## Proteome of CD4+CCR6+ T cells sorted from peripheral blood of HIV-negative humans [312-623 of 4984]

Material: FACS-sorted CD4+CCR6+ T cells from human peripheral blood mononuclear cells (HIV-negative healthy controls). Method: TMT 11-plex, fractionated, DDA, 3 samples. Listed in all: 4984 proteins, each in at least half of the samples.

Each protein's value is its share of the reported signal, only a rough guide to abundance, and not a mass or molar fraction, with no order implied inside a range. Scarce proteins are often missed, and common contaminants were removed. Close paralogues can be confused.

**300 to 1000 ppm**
- AARS1 (Alanine--tRNA ligase, cytoplasmic)
- ACAT1 (Acetyl-CoA acetyltransferase, mitochondrial)
- ACIN1 (Apoptotic chromatin condensation inducer in the nucleus)
- ADAR (Double-stranded RNA-specific adenosine deaminase)
- AIFM1 (Apoptosis-inducing factor 1, mitochondrial)
- AIP (AH receptor-interacting protein)
- AKR1A1 (Aldo-keto reductase family 1 member A1)
- AKR1B1 (Aldo-keto reductase family 1 member B1)
- ALDOC (Fructose-bisphosphate aldolase C)
- ANKRD44 (Serine/threonine-protein phosphatase 6 regulatory ankyrin repeat subunit B)
- ANP32A (Acidic leucine-rich nuclear phosphoprotein 32 family member A)
- ANP32B (Acidic leucine-rich nuclear phosphoprotein 32 family member B)
- ANXA7 (Annexin A7)
- APBB1IP (Amyloid beta A4 precursor protein-binding family B member 1-interacting protein)
- API5 (Apoptosis inhibitor 5)
- APMAP (Adipocyte plasma membrane-associated protein)
- ARCN1 (Coatomer subunit delta)
- ARHGAP25 (Rho GTPase-activating protein 25)
- ARL6IP5 (PRA1 family protein 3)
- ARPC5 (Actin-related protein 2/3 complex subunit 5)
- ATM (Serine-protein kinase ATM)
- ATP1A1 (Sodium/potassium-transporting ATPase subunit alpha-1)
- ATP2A3 (Sarcoplasmic/endoplasmic reticulum calcium ATPase 3)
- ATP5F1C (ATP synthase F(1) complex subunit gamma, mitochondrial)
- ATP5PF (ATP synthase peripheral stalk subunit F6, mitochondrial)
- ATP5PO (ATP synthase peripheral stalk subunit OSCP, mitochondrial)
- BANF1 (Barrier-to-autointegration factor)
- BCLAF1 (Bcl-2-associated transcription factor 1)
- BIN2 (Bridging integrator 2)
- CAD (Multifunctional protein CAD)
- CAPNS1 (Calpain small subunit 1)
- CAST (Calpastatin)
- CAT (Catalase)
- CBX3 (Chromobox protein homolog 3)
- CCAR2 (Cell cycle and apoptosis regulator protein 2)
- CD44 (CD44 antigen)
- CDC37 (Hsp90 co-chaperone Cdc37)
- CDC42 (Cell division control protein 42 homolog)
- COL1A1 (Collagen alpha-1(I) chain)
- COPB1 (Coatomer subunit beta)
- COPG1 (Coatomer subunit gamma-1)
- CORO7 (Coronin-7)
- COX4I1 (Cytochrome c oxidase subunit 4 isoform 1, mitochondrial)
- COX5A (Cytochrome c oxidase subunit 5A, mitochondrial)
- COX5B (Cytochrome c oxidase subunit 5B, mitochondrial)
- COX6C (Cytochrome c oxidase subunit 6C)
- CPNE3 (Copine-3)
- CPNE4 (Copine-4)
- CSTB (Cystatin-B)
- CTSD (Cathepsin D)
- CYCS (Cytochrome c)
- DARS1 (Aspartate--tRNA ligase, cytoplasmic)
- DDX46 (Probable ATP-dependent RNA helicase DDX46)
- DDX5 (Probable ATP-dependent RNA helicase DDX5)
- DDX6 (Probable ATP-dependent RNA helicase DDX6)
- DEF6 (Differentially expressed in FDCP 6 homolog)
- DEK (Protein DEK)
- DKC1 (H/ACA ribonucleoprotein complex subunit DKC1)
- DLD (Dihydrolipoyl dehydrogenase, mitochondrial)
- DLST (Dihydrolipoyllysine-residue succinyltransferase component of 2-oxoglutarate dehydrogenase complex, mitochondrial)
- DNAJB1 (DnaJ homolog subfamily B member 1)
- DNAJC8 (DnaJ homolog subfamily C member 8)
- DNM2 (Dynamin-2)
- DOCK10 (Dedicator of cytokinesis protein 10)
- DOCK11 (Dedicator of cytokinesis protein 11)
- DPP4 (Dipeptidyl peptidase 4)
- DPYSL2 (Dihydropyrimidinase-related protein 2)
- DSTN (Destrin)
- ECH1 (Delta(3,5)-Delta(2,4)-dienoyl-CoA isomerase, mitochondrial)
- ECHS1 (Enoyl-CoA hydratase, mitochondrial)
- EEF1B2 (Elongation factor 1-beta)
- EEF1D (Elongation factor 1-delta)
- EEF1G (Elongation factor 1-gamma)
- EHD1 (EH domain-containing protein 1)
- EIF2S1 (Eukaryotic translation initiation factor 2 subunit 1)
- EIF2S3 (Eukaryotic translation initiation factor 2 subunit 3)
- EIF3C (Eukaryotic translation initiation factor 3 subunit C)
- EIF3D (Eukaryotic translation initiation factor 3 subunit D)
- EIF3L (Eukaryotic translation initiation factor 3 subunit L)
- EIF4A2 (Eukaryotic initiation factor 4A-II)
- EIF4A3 (Eukaryotic initiation factor 4A-III)
- ELAVL1 (ELAV-like protein 1)
- ELMO1 (Engulfment and cell motility protein 1)
- EML4 (Echinoderm microtubule-associated protein-like 4)
- EPB41 (Protein 4.1)
- ERAP1 (Endoplasmic reticulum aminopeptidase 1)
- ERO1A (ERO1-like protein alpha)
- ERP29 (Endoplasmic reticulum resident protein 29)
- ESD (S-formylglutathione hydrolase)
- ETFA (Electron transfer flavoprotein subunit alpha, mitochondrial)
- ETFB (Electron transfer flavoprotein subunit beta)
- EWSR1 (RNA-binding protein EWS)
- FAM107B (Protein FAM107B)
- FARSB (Phenylalanine--tRNA ligase beta subunit)
- FGG (Fibrinogen gamma chain)
- FH (Fumarate hydratase, mitochondrial)
- FKBP5 (Peptidyl-prolyl cis-trans isomerase FKBP5)
- FLII (Protein flightless-1 homolog)
- FLNB (Filamin-B)
- FNBP1 (Formin-binding protein 1)
- FUS (RNA-binding protein FUS)
- G6PD (Glucose-6-phosphate 1-dehydrogenase)
- GATD3B (Glutamine amidotransferase-like class 1 domain-containing protein 3B, mitochondrial)
- GCN1 (Stalled ribosome sensor GCN1)
- GDI1 (Rab GDP dissociation inhibitor alpha)
- GIMAP1 (GTPase IMAP family member 1)
- GIMAP4 (GTPase IMAP family member 4)
- GLO1 (Lactoylglutathione lyase)
- GLS (Glutaminase kidney isoform, mitochondrial)
- GMFG (Glia maturation factor gamma)
- GNAI2 (Guanine nucleotide-binding protein G(i) subunit alpha-2)
- GPX4 (Phospholipid hydroperoxide glutathione peroxidase GPX4)
- GRAP2 (GRB2-related adapter protein 2)
- GRB2 (Growth factor receptor-bound protein 2)
- GSS (Glutathione synthetase)
- GTF2I (General transcription factor II-I)
- HARS1 (Histidine--tRNA ligase, cytoplasmic)
- HINT1 (Adenosine 5'-monophosphoramidase HINT1)
- HNRNPA0 (Heterogeneous nuclear ribonucleoprotein A0)
- HNRNPA1 (Heterogeneous nuclear ribonucleoprotein A1)
- HNRNPAB (Heterogeneous nuclear ribonucleoprotein A/B)
- HNRNPDL (Heterogeneous nuclear ribonucleoprotein D-like)
- HNRNPF (Heterogeneous nuclear ribonucleoprotein F)
- HSD17B10 (3-hydroxyacyl-CoA dehydrogenase type-2)
- HSPA4 (Heat shock 70 kDa protein 4)
- HYOU1 (Hypoxia up-regulated protein 1)
- IARS1 (Isoleucine--tRNA ligase, cytoplasmic)
- IARS2 (Isoleucine--tRNA ligase, mitochondrial)
- IDH3A (Isocitrate dehydrogenase [NAD] subunit alpha, mitochondrial)
- ILK (Scaffold protein ILK)
- IMMT (MICOS complex subunit MIC60)
- ITGA2B (Integrin alpha-IIb)
- ITGAL (Integrin alpha-L)
- ITGB1 (Integrin beta-1)
- KARS1 (Lysine--tRNA ligase)
- KHSRP (Far upstream element-binding protein 2)
- KTN1 (Kinectin)
- LAP3 (Cytosol aminopeptidase)
- LASP1 (LIM and SH3 domain protein 1)
- LBR (Delta(14)-sterol reductase LBR)
- LCK (Tyrosine-protein kinase Lck)
- LCP2 (Lymphocyte cytosolic protein 2)
- LGALS1 (Galectin-1)
- LMAN2 (Vesicular integral-membrane protein VIP36)
- LONP1 (Lon protease homolog, mitochondrial)
- MACF1 (Microtubule-actin cross-linking factor 1, isoforms 1/2/3/4/5)
- MAP4 (Microtubule-associated protein 4)
- MAPRE1 (Microtubule-associated protein RP/EB family member 1)
- MATR3 (Matrin-3)
- MTA2 (Metastasis-associated protein MTA2)
- MTHFD1 (C-1-tetrahydrofolate synthase, cytoplasmic)
- MTPN (Myotrophin)
- MYO1F (Unconventional myosin-If)
- NARS1 (Asparagine--tRNA ligase, cytoplasmic)
- NDUFA10 (NADH dehydrogenase [ubiquinone] 1 alpha subcomplex subunit 10, mitochondrial)
- NDUFS2 (NADH dehydrogenase [ubiquinone] iron-sulfur protein 2, mitochondrial)
- NDUFV1 (NADH dehydrogenase [ubiquinone] flavoprotein 1, mitochondrial)
- NEK9 (Serine/threonine-protein kinase Nek9)
- NFKB1 (Nuclear factor NF-kappa-B p105 subunit)
- NHERF1 (Na(+)/H(+) exchange regulatory cofactor NHE-RF1)
- NOP58 (Nucleolar protein 58)
- NPEPPS (Puromycin-sensitive aminopeptidase)
- NSF (Vesicle-fusing ATPase)
- NUDT21 (Cleavage and polyadenylation specificity factor subunit 5)
- NUP93 (Nuclear pore complex protein Nup93)
- OPA1 (Dynamin-like GTPase OPA1, mitochondrial)
- OPTN (Optineurin)
- PACS1 (Phosphofurin acidic cluster sorting protein 1)
- PAFAH1B1 (Platelet-activating factor acetylhydrolase IB subunit beta)
- PAK2 (Serine/threonine-protein kinase PAK 2)
- PDCD4 (Programmed cell death protein 4)
- PDHB (Pyruvate dehydrogenase E1 component subunit beta, mitochondrial)
- PDIA6 (Protein disulfide-isomerase A6)
- PDS5B (Sister chromatid cohesion protein PDS5 homolog B)
- PFKL (ATP-dependent 6-phosphofructokinase, liver type)
- PFKP (ATP-dependent 6-phosphofructokinase, platelet type)
- PGD (6-phosphogluconate dehydrogenase, decarboxylating)
- PGM1 (Phosphoglucomutase-1)
- PHB1 (Prohibitin 1)
- PHB2 (Prohibitin-2)
- PNP (Purine nucleoside phosphorylase)
- POLR2A (DNA-directed RNA polymerase II subunit RPB1)
- PPA1 (Inorganic pyrophosphatase)
- PPA2 (Inorganic pyrophosphatase 2, mitochondrial)
- PPP1R7 (Protein phosphatase 1 regulatory subunit 7)
- PRDX5 (Peroxiredoxin-5, mitochondrial)
- PRKAR2A (cAMP-dependent protein kinase type II-alpha regulatory subunit)
- PRKCB (Protein kinase C beta type)
- PRMT1 (Protein arginine N-methyltransferase 1)
- PRPF19 (Pre-mRNA-processing factor 19)
- PSAP (Prosaposin)
- PSMA1 (Proteasome subunit alpha type-1)
- PSMA3 (Proteasome subunit alpha type-3)
- PSMA4 (Proteasome subunit alpha type-4)
- PSMA7 (Proteasome subunit alpha type-7)
- PSMC2 (26S proteasome regulatory subunit 7)
- PSMC3 (26S proteasome regulatory subunit 6A)
- PSMD1 (26S proteasome non-ATPase regulatory subunit 1)
- PSMD13 (26S proteasome non-ATPase regulatory subunit 13)
- PSMD2 (26S proteasome non-ATPase regulatory subunit 2)
- PSMD3 (26S proteasome non-ATPase regulatory subunit 3)
- PTBP1 (Polypyrimidine tract-binding protein 1)
- PTGES3 (Prostaglandin E synthase 3)
- PUF60 (Poly(U)-binding-splicing factor PUF60)
- PYGB (Glycogen phosphorylase, brain form)
- RAB11B (Ras-related protein Rab-11B)
- RAB7A (Ras-related protein Rab-7a)
- RAC2 (Ras-related C3 botulinum toxin substrate 2)
- RALY (RNA-binding protein Raly)
- RARS1 (Arginine--tRNA ligase, cytoplasmic)
- RASAL3 (RAS protein activator like-3)
- RBM14 (RNA-binding protein 14)
- RBMX (RNA-binding motif protein, X chromosome)
- RCC2 (Protein RCC2)
- RHOG (Rho-related GTP-binding protein RhoG)
- RNASET2 (Ribonuclease T2)
- RNH1 (Ribonuclease inhibitor)
- RPL10 (Large ribosomal subunit protein uL16)
- RPL14 (Large ribosomal subunit protein eL14)
- RPL15 (Large ribosomal subunit protein eL15)
- RPL18 (Large ribosomal subunit protein eL18)
- RPL18A (Large ribosomal subunit protein eL20)
- RPL21 (Large ribosomal subunit protein eL21)
- RPL23 (Large ribosomal subunit protein uL14)
- RPL24 (Large ribosomal subunit protein eL24)
- RPL27 (Large ribosomal subunit protein eL27)
- RPL27A (Large ribosomal subunit protein uL15)
- RPL28 (Large ribosomal subunit protein eL28)
- RPL29 (Large ribosomal subunit protein eL29)
- RPL30 (Large ribosomal subunit protein eL30)
- RPL32 (Large ribosomal subunit protein eL32)
- RPL35 (Large ribosomal subunit protein uL29)
- RPL35A (Large ribosomal subunit protein eL33)
- RPL36 (Large ribosomal subunit protein eL36)
- RPL38 (Large ribosomal subunit protein eL38)
- RPL9 (Large ribosomal subunit protein uL6)
- RPS10 (Small ribosomal subunit protein eS10)
- RPS15A (Small ribosomal subunit protein uS8)
- RPS24 (Small ribosomal subunit protein eS24)
- RPS25 (Small ribosomal subunit protein eS25)
- RPS6KA3 (Ribosomal protein S6 kinase alpha-3)
- RPS7 (Small ribosomal subunit protein eS7)
- RPS8 (Small ribosomal subunit protein eS8)
- RSL1D1 (Ribosomal L1 domain-containing protein 1)
- RUVBL1 (RuvB-like 1)
- S100A10 (Protein S100-A10)
- S100A9 (Protein S100-A9)
- SAE1 (SUMO-activating enzyme subunit 1)
- SARNP (SAP domain-containing ribonucleoprotein)
- SART3 (Spliceosome associated factor 3, U4/U6 recycling protein)
- SDHB (Succinate dehydrogenase [ubiquinone] iron-sulfur subunit, mitochondrial)
- SEC31A (Protein transport protein Sec31A)
- SEPTIN1 (Septin-1)
- SEPTIN2 (Septin-2)
- SEPTIN6 (Septin-6)
- SERBP1 (SERPINE1 mRNA-binding protein 1)
- SET (Protein SET)
- SF3A1 (Splicing factor 3A subunit 1)
- SF3A3 (Splicing factor 3A subunit 3)
- SH3BGRL (Adapter SH3BGRL)
- SH3BP1 (SH3 domain-binding protein 1)
- SMARCA5 (SWI/SNF-related matrix-associated actin-dependent regulator of chromatin subfamily A member 5)
- SNRPA1 (U2 small nuclear ribonucleoprotein A')
- SNRPB (Small nuclear ribonucleoprotein-associated proteins B and B')
- SNRPD2 (Small nuclear ribonucleoprotein Sm D2)
- SNU13 (NHP2-like protein 1)
- SOD2 (Superoxide dismutase [Mn], mitochondrial)
- SRI (Sorcin)
- SRP9 (Signal recognition particle 9 kDa protein)
- SRRT (Serrate RNA effector molecule homolog)
- SRSF3 (Serine/arginine-rich splicing factor 3)
- SSBP1 (Single-stranded DNA-binding protein, mitochondrial)
- SSRP1 (FACT complex subunit SSRP1)
- ST13 (Hsc70-interacting protein)
- STK10 (Serine/threonine-protein kinase 10)
- STRAP (Serine-threonine kinase receptor-associated protein)
- SUCLG1 (Succinate--CoA ligase [ADP/GDP-forming] subunit alpha, mitochondrial)
- SUN2 (SUN domain-containing protein 2)
- SUPT16H (FACT complex subunit SPT16)
- SYNCRIP (Heterogeneous nuclear ribonucleoprotein Q)
- SYNE1 (Nesprin-1)
- TCEA1 (Transcription elongation factor A protein 1)
- TCERG1 (Transcription elongation regulator 1)
- TCOF1 (Treacle protein)
- THUMPD1 (THUMP domain-containing protein 1)
- TMOD3 (Tropomodulin-3)
- TMSB10 (Thymosin beta-10)
- TOP1 (DNA topoisomerase 1)
- TPM4 (Tropomyosin alpha-4 chain)
- TPP2 (Tripeptidyl-peptidase 2)
- TRA2B (Transformer-2 protein homolog beta)
- TUBA4A (Tubulin alpha-4A chain)
- TUBB (Tubulin beta chain)
- UBA2 (SUMO-activating enzyme subunit 2)
- UBA6 (Ubiquitin-like modifier-activating enzyme 6)
- UBE2I (SUMO-conjugating enzyme UBC9)
- UGP2 (UTP--glucose-1-phosphate uridylyltransferase)
- UPF1 (Regulator of nonsense transcripts 1)
- UQCRC1 (Cytochrome b-c1 complex subunit 1, mitochondrial)
- UQCRC2 (Cytochrome b-c1 complex subunit 2, mitochondrial)
- USP14 (Ubiquitin carboxyl-terminal hydrolase 14)
- USP5 (Ubiquitin carboxyl-terminal hydrolase 5)
- USP7 (Ubiquitin carboxyl-terminal hydrolase 7)
- VARS1 (Valine--tRNA ligase)
- VASP (Vasodilator-stimulated phosphoprotein)
- VAV1 (Proto-oncogene vav)
- XPO1 (Exportin-1)
- XRN2 (5'-3' exoribonuclease 2)
- YWHAE (14-3-3 protein epsilon)
- YWHAQ (14-3-3 protein theta)
- ZC3HAV1 (Zinc finger CCCH-type antiviral protein 1)
- ZYX (Zyxin)